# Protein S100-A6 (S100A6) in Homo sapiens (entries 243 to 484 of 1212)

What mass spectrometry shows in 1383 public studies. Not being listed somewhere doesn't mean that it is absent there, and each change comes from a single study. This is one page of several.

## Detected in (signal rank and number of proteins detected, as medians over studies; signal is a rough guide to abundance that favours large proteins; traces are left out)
• ileum	no. 120 of 3500 (1 study)
• hepatic stellate cells	no. 170 of 6400 (1 study)
• infected red blood cells (Plasmodium falciparum with Homo sapiens)	no. 94 of 1900 (1 study)
• CD3+ T cells	no. 120 of 3100 (1 study)
• cultured cancer cells	no. 200 of 8300 (1 study)
• A431 cells	no. 170 of 6200 (4 studies, 13 to 420)
• PEO1 cells	no. 170 of 6300 (1 study)
• ileal surface epithelium	no. 71 of 1100 (1 study)
• bone marrow	no. 140 of 3800 (2 studies, 130 to 150)
• interventricular septum	no. 160 of 5400 (1 study)
• SK-N-BE(2)-C cells	no. 160 of 4700 (1 study)
• SW48 cells	no. 130 of 3400 (1 study)
• monocyte-derived dendritic cells	no. 110 of 2100 (1 study)
• SUM159PT cells	no. 170 of 5600 (5 studies, 2 to 2400)
• pericytes (Homo sapiens with Severe acute respiratory syndrome coronavirus 2)	no. 190 of 6500 (1 study)
• jejunum	no. 30 of 160 (1 study)
• AC16 cells	no. 190 of 6500 (2 studies, 24 to 350)
• T cells	no. 140 of 3300 (4 studies, 75 to 240)
• DKFZ-BT40 cells	no. 180 of 5600 (1 study)
• myocardium	no. 130 of 2800 (1 study)
• pericytes (Homo sapiens with Human immunodeficiency virus 1 with Severe acute respiratory syndrome coronavirus 2)	no. 190 of 6500 (1 study)
• pancreatic neuroendocrine neoplasm	no. 200 of 7000 (1 study)
• glomeruli	no. 68 of 790 (5 studies, 20 to 320)
• RMG-1 cells	no. 120 of 2500 (1 study)
• SUIT-2 cells	no. 120 of 2300 (2 studies, 100 to 130)
• hTERT RPE-1 cells	no. 210 of 7100 (3 studies, 53 to 660)
• mural thrombus	no. 100 of 1700 (1 study)
• bone marrow mesenchymal stem cells	no. 160 of 4000 (3 studies, 75 to 1700)
• regulatory T cells	no. 140 of 3100 (1 study)
• myoblasts	no. 130 of 2700 (2 studies, 50 to 220)
• granulosa cells	no. 150 of 3400 (3 studies, 60 to 560)
• U1 cells (Homo sapiens with Human immunodeficiency virus 1)	no. 210 of 6400 (1 study)
• SeAx cells	no. 150 of 3500 (1 study)
• conventional CD4+ T cells	no. 140 of 3000 (1 study)
• SK-OV-3 cells	no. 170 of 3900 (5 studies, 57 to 700)
• skin	no. 150 of 2900 (12 studies, middle half 90 to 220)
• THP-1 cells (Homo sapiens with Semliki Forest virus)	no. 190 of 4900 (1 study)
• RERF-LC-KJ cells	no. 160 of 3300 (1 study)
• fibroblasts	no. 210 of 5700 (6 studies, 31 to 690)
• SCC61 cells	no. 160 of 3300 (1 study)
• urinary bladder	no. 200 of 4600 (1 study)
• HFFF2 cells	no. 240 of 6700 (1 study)
• renal proximal tubular epithelial cells	no. 250 of 7500 (1 study)
• tonsil	no. 180 of 3600 (2 studies, 160 to 190)
• muscle-tendon tissue	no. 160 of 3000 (1 study)
• HPDE cells	no. 150 of 2500 (1 study)
• aortic valve	no. 180 of 3800 (1 study)
• THP-1 macrophages	no. 210 of 4800 (10 studies, middle half 19 to 560)
• drain fluid	no. 120 of 1500 (1 study)
• epidermal keratinocytes	no. 160 of 2900 (3 studies, 18 to 1600)
• MD55A3 cells	no. 270 of 7700 (1 study)
• A549 cells	no. 240 of 6200 (29 studies, middle half 70 to 500)
• renal proximal tubular epithelial cells (Homo sapiens with BK polyomavirus)	no. 270 of 7500 (1 study)
• HCT116 cells	no. 230 of 5300 (33 studies, middle half 72 to 390)
• HCT-15 cells	no. 240 of 5900 (2 studies, 52 to 430)
• HPNE cells	no. 220 of 4900 (1 study)
• intrahepatic cholangiocarcinoma cell lines	no. 160 of 2700 (1 study)
• ARPE-19 cells	no. 270 of 6600 (2 studies, 200 to 330)
• Purkinje cells	no. 190 of 3400 (1 study)
• gingiva	no. 120 of 1400 (1 study)
• PL45 cells	no. 170 of 2500 (1 study)
• synovial membrane	no. 280 of 7000 (1 study)
• organotypic epidermis	no. 280 of 6700 (1 study)
• exocrine pancreas	no. 260 of 5800 (2 studies, 200 to 310)
• tear fluid and conjunctival cells	no. 110 of 1100 (1 study)
• WM239A cells	no. 290 of 7200 (1 study)
• nasal epithelium ALI culture (Homo sapiens with Severe acute respiratory syndrome coronavirus 2)	no. 220 of 4300 (1 study)
• 3D intestinal model	no. 110 of 1100 (1 study)
• SK-N-SH cells (Homo sapiens with West Nile virus)	no. 190 of 3200 (1 study)
• nasal epithelium ALI culture	no. 230 of 4300 (1 study)
• SNU-C5 cells (Homo sapiens with Escherichia coli)	no. 330 of 9100 (1 study)
• epidermis of skin equivalent	no. 210 of 3700 (1 study)
• pericytes	no. 280 of 6500 (1 study)
• myotubes	no. 180 of 2500 (3 studies, 7 to 500)
• pancreatic tumor	no. 250 of 5100 (4 studies, 20 to 500)
• A549-ACE2 cells (Homo sapiens with Severe acute respiratory syndrome coronavirus 2)	no. 260 of 5700 (3 studies, 43 to 1100)
• HaCaT cells	no. 180 of 2500 (9 studies, middle half 140 to 210)
• articular cartilage	no. 220 of 3800 (2 studies, 100 to 340)
• left atrium	no. 260 of 5300 (1 study)
• buccal epithelial cells	no. 75 of 440 (1 study)
• iPSC-derived myoblasts	no. 270 of 5700 (1 study)
• iPSC-derived astrocytes (Homo sapiens with JC polyomavirus)	no. 320 of 7600 (1 study)
• A549-ACE2 cells	no. 270 of 5700 (3 studies, 45 to 1600)
• stratum corneum	no. 220 of 3500 (1 study)
• SNU-C5 cells	no. 330 of 8000 (1 study)
• 3D bone model	no. 220 of 3300 (1 study)
• bile duct	no. 200 of 2800 (2 studies, 72 to 320)
• microglia	no. 320 of 7200 (1 study)
• SGBS preadipocytes	no. 190 of 2600 (1 study)
• thyroid	no. 170 of 1900 (3 studies, 150 to 190)
• articular chondrocytes	no. 240 of 4000 (2 studies, 90 to 390)
• placenta barrier model	no. 320 of 7000 (1 study)
• placenta	no. 150 of 1600 (3 studies, 45 to 270)
• CuFi-5 cells	no. 230 of 3700 (1 study)
• Hs 766T cells	no. 190 of 2400 (2 studies, 170 to 210)
• SK-MEL-147 cells	no. 350 of 8000 (1 study)
• OKF6/TERT1 cells	no. 250 of 4100 (1 study)
• ovarian carcinoma	no. 260 of 4400 (1 study)
• prostate	no. 200 of 2500 (5 studies, 99 to 1100)
• H292 cells	no. 160 of 1700 (1 study)
• glioblastoma	no. 240 of 3600 (7 studies, 31 to 1300)
• SK-N-SH cells	no. 230 of 3300 (1 study)
• SK-N-SH cells (Homo sapiens with Japanese encephalitis virus)	no. 230 of 3200 (1 study)
• oral squamous cell carcinoma	no. 280 of 4600 (1 study)
• chorionic villus	no. 110 of 680 (1 study)
• 2102Ep cells	no. 230 of 3200 (1 study)
• MRC-5 cells (Homo sapiens with Simian adenovirus Y25 with Severe acute respiratory syndrome coronavirus 2)	no. 320 of 5900 (1 study)
• TT cells	no. 380 of 8100 (1 study)
• SKM-1 cells	no. 320 of 6000 (1 study)
• inner annulus fibrosus	no. 130 of 970 (1 study)
• chronic lymphocytic leukemia cells	no. 260 of 3800 (3 studies, 130 to 1200)
• DLD-1 cells	no. 290 of 4600 (7 studies, 100 to 1200)
• lung fibroblasts on scaffold	no. 84 of 390 (1 study)
• tumor-associated macrophages	no. 290 of 4700 (2 studies, 140 to 440)
• tumor interstitial fluid	no. 160 of 1400 (2 studies, 21 to 300)
• SNU-475 cells	no. 140 of 1000 (1 study)
• bronchoalveolar lavage fluid (Homo sapiens with Severe acute respiratory syndrome coronavirus 2)	no. 120 of 720 (1 study)
• HFFF2 cells (Homo sapiens with Human betaherpesvirus 5)	no. 370 of 6800 (1 study)
• RD cells	no. 400 of 7700 (2 studies, 240 to 550)
• A549 cells (Homo sapiens with Simian adenovirus Y25 with Severe acute respiratory syndrome coronavirus 2)	no. 360 of 6400 (1 study)
• activated CD4+ T cells	no. 260 of 3400 (1 study)
• metastatic tumor	no. 210 of 2100 (1 study)
• breast	no. 220 of 2300 (6 studies, 49 to 690)
• A549 cells (Homo sapiens with Severe acute respiratory syndrome coronavirus 2)	no. 310 of 4500 (3 studies, 15 to 950)
• colorectal cancer organoids	no. 310 of 4600 (4 studies, 56 to 1200)
• Mono-Mac-6 cells	no. 360 of 6000 (1 study)
• pluripotent stem cells	no. 350 of 5600 (1 study)
• NP/inner annulus fibrosus	no. 150 of 990 (1 study)
• feces (microbial community with Homo sapiens)	no. 260 of 3000 (1 study)
• cardiac organoids	no. 330 of 5000 (2 studies, 290 to 360)
• heart	no. 280 of 3500 (4 studies, 210 to 1100)
• liver spheroids	no. 290 of 3600 (2 studies, 170 to 400)
• NCI-H1650 cells	no. 280 of 3300 (1 study)
• NCI-H1975 cells	no. 360 of 5500 (2 studies, 230 to 480)
• kidney	no. 220 of 2100 (7 studies, 110 to 740)
• metastatic pancreatic ductal adenocarcinoma tumor	no. 410 of 7000 (1 study)
• fibroblasts (Homo sapiens with Human betaherpesvirus 5)	no. 410 of 6900 (1 study)
• proximal tubular epithelial cells	no. 400 of 6400 (1 study)
• MEG-01 cells	no. 430 of 7300 (2 studies, 66 to 790)
• bronchoalveolar lavage fluid	no. 220 of 1800 (5 studies, 57 to 590)
• induced regulatory T cells	no. 300 of 3500 (1 study)
• 1321N1 cells	no. 530 of 11000 (1 study)
• HFFF-TERT fibroblasts	no. 420 of 6900 (2 studies, 410 to 440)
• choroid plexus organoids	no. 410 of 6300 (1 study)
• intestine	no. 250 of 2400 (2 studies, 22 to 480)
• SK-N-BE(2) cells	no. 420 of 6600 (2 studies, 77 to 770)
• MDA-MB-436 cells	no. 210 of 1600 (1 study)
• SW480 cells	no. 410 of 6100 (8 studies, middle half 140 to 950)
• cartilage chondrocytes	no. 300 of 3100 (1 study)
• PNT1A cells	no. 400 of 5300 (1 study)
• umbilical cord blood	no. 250 of 2200 (1 study)
• Caki-2 cells	no. 250 of 2100 (2 studies, 56 to 440)
• LUHMES cells	no. 380 of 4700 (2 studies, 320 to 430)
• bone marrow stromal cells	no. 290 of 2800 (2 studies, 250 to 330)
• HFFF-TERT fibroblasts (Homo sapiens with Vaccinia virus)	no. 460 of 6900 (2 studies, 400 to 520)
• A375R cells	no. 410 of 5600 (1 study)
• A-498 cells	no. 410 of 5300 (2 studies, 290 to 530)
• pancreatic islets	no. 390 of 4700 (3 studies, 300 to 500)
• A1847 cells	no. 380 of 4400 (1 study)
• Burkitt lymphoma tumor	no. 400 of 4900 (1 study)
• BxPC-3 cells	no. 280 of 2400 (1 study)
• LM3 cells	no. 420 of 5300 (1 study)
• mesenchymal stem cells	no. 460 of 6300 (3 studies, 80 to 1600)
• kidney cortex	no. 400 of 4600 (2 studies, 300 to 490)
• gingival epithelial cells	no. 200 of 1100 (1 study)
• MDA-MB-435 cells	no. 260 of 2000 (1 study)
• palmar fascia	no. 74 of 160 (1 study)
• white matter	no. 300 of 2600 (5 studies, 160 to 3900)
• monocyte-derived mature dendritic cells (Homo sapiens with Human alphaherpesvirus 2)	no. 370 of 3900 (1 study)
• left ventricle	no. 420 of 5000 (5 studies, 200 to 3500)
• Huh7 cells	no. 500 of 7000 (10 studies, middle half 76 to 780)
• dermis	no. 260 of 1800 (2 studies, 80 to 430)
• jejunal enterocytes	no. 480 of 6200 (1 study)
• leukocytes	no. 180 of 880 (1 study)
• HEL92.1.7 cells	no. 460 of 5800 (1 study)
• vertebral bone	no. 120 of 360 (1 study)
• Merkel cell carcinoma xenograft tumor (Homo sapiens with Mus musculus)	no. 650 of 11000 (1 study)
• Calu-3 cells (Homo sapiens with Severe acute respiratory syndrome coronavirus 2)	no. 540 of 7400 (3 studies, 4 to 1000)
• iPSC-derived cardiomyocytes	no. 490 of 6000 (3 studies, 310 to 1100)
• THP-1 cells	no. 440 of 4800 (16 studies, middle half 230 to 800)
• Calu-3 cells	no. 550 of 7400 (2 studies, 4 to 1100)
• surgical drain fluid	no. 270 of 1700 (1 study)
• sputum	no. 200 of 960 (5 studies, 82 to 280)
• saliva	no. 180 of 770 (11 studies, middle half 140 to 330)
• sonicate fluid	no. 290 of 1900 (2 studies, 22 to 560)
• nucleus pulposus	no. 200 of 830 (1 study)
• kidney stone	no. 140 of 400 (1 study)
• glioblastoma stem cells	no. 370 of 2900 (2 studies, 190 to 550)
• placental villi	no. 390 of 3200 (1 study)
• WPMY-1 cells	no. 380 of 3100 (1 study)
• SW620 cells	no. 490 of 5000 (4 studies, 87 to 1400)
• LGG275 astrocytoma cells	no. 500 of 5300 (1 study)
• cancer cell lines	no. 570 of 6600 (1 study)
• KM12 cells	no. 520 of 5500 (2 studies, 61 to 980)
• lens	no. 220 of 980 (1 study)
• U-937 cells	no. 500 of 4900 (7 studies, 61 to 2200)
• carotid atherosclerotic plaque	no. 390 of 3000 (2 studies, 72 to 710)
• breast tumor	no. 400 of 3200 (9 studies, middle half 120 to 480)
• monocyte-derived mature dendritic cells (Homo sapiens with Human alphaherpesvirus 1)	no. 450 of 3900 (1 study)
• trophoblast stem cells	no. 520 of 5200 (2 studies, 72 to 970)
• mesangial cells	no. 600 of 6800 (1 study)
• CD8+ T cell clones	no. 390 of 2800 (1 study)
• lymphoma cell lines	no. 700 of 9100 (1 study)
• right ventricle myocardium	no. 380 of 2600 (1 study)
• CD4+ T cells	no. 530 of 5200 (4 studies, 220 to 2900)
• UMRC-2 cells	no. 360 of 2400 (1 study)
• A549-hACE2 cells	no. 600 of 6700 (1 study)
• urine	no. 230 of 990 (12 studies, middle half 160 to 300)
• upper respiratory tract swabs (Homo sapiens with Severe acute respiratory syndrome coronavirus 2)	no. 260 of 1200 (1 study)
• Huh7 xenograft tumor (Homo sapiens with Mus musculus)	no. 490 of 4400 (1 study)
• LS174T cells	no. 510 of 4700 (2 studies, 390 to 640)
• 786-O cells	no. 330 of 1900 (2 studies, 280 to 370)
• SF188 cells	no. 400 of 2800 (1 study)
• pheochromocytoma cells	no. 460 of 3600 (1 study)
• gingival crevicular fluid	no. 230 of 880 (1 study)
• cardiac microtissue	no. 440 of 3300 (1 study)
• macrophages	no. 460 of 3600 (2 studies, 280 to 640)
• lung tumor	no. 530 of 4700 (5 studies, 5 to 1600)
• RKO cells	no. 560 of 5200 (9 studies, middle half 220 to 1100)
• placental villi (Homo sapiens with Zika virus)	no. 440 of 3200 (1 study)
• LN-229 cells	no. 350 of 2000 (2 studies, 60 to 640)
• LM2 cells	no. 670 of 7100 (1 study)
• CD8+ T cells	no. 390 of 2400 (4 studies, 98 to 880)
• bone marrow stromal stem cells	no. 490 of 3700 (1 study)
• skeletal muscle fibers	no. 390 of 2300 (4 studies, 250 to 700)
• medulla oblongata	no. 440 of 2900 (1 study)
• mammary gland	no. 250 of 950 (1 study)
• uterine fluid	no. 400 of 2400 (1 study)
• MOLM-13 cells	no. 700 of 7600 (2 studies, 340 to 1100)
• HFFF-TERT fibroblasts (Homo sapiens with Human betaherpesvirus 5)	no. 680 of 7000 (2 studies, 240 to 1100)
• cortex-derived Silk-Ovarioids	no. 200 of 580 (1 study)
• hematopoietic stem cells	no. 480 of 3500 (1 study)
• synovial fluid	no. 180 of 490 (1 study)
• right atrial appendage	no. 520 of 3900 (1 study)
• oral squamous cell carcinoma tissue	no. 340 of 1700 (1 study)
• A549-hACE2 cells (Homo sapiens with Severe acute respiratory syndrome coronavirus 2)	no. 690 of 6700 (1 study)
• left ventricle myocardium	no. 440 of 2700 (3 studies, 270 to 590)
• SK-MEL-28 cells	no. 710 of 7000 (2 studies, 520 to 900)
• fibroblasts (Homo sapiens with human cytomegalovirus)	no. 700 of 6600 (1 study)
• T47D cells	no. 560 of 4300 (6 studies, 20 to 3700)
• HUVEC-CS cells	no. 660 of 5900 (1 study)
• prostate cancer organoids	no. 730 of 7100 (1 study)